Oryza sativa Glycosyltransferase (OJ1135_F06.22)

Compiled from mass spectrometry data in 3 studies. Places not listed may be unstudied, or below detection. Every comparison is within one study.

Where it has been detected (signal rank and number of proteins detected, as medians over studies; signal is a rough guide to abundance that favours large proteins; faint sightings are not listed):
seed — #1800 of 6000 (1 study)
leaf — #5200 of 7800 (3 studies, 840 to 6100)

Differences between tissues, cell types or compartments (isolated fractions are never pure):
seed vs leaf [Oryza sativa]: 2.3-fold lower (n=3)